**Salmo salar T-complex protein 1 subunit alpha (TCPA)**

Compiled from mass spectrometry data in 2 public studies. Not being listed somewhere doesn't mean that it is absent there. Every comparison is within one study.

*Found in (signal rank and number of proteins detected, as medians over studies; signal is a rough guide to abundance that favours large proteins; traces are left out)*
• pituitary gland	#160 of 9400 (1 study)
• telencephalon	#210 of 9700 (1 study)
• medulla oblongata	#240 of 9100 (1 study)
• optic tectum	#280 of 9400 (1 study)
• cerebellum	#280 of 9300 (1 study)
• skin mucus	#380 of 860 (1 study)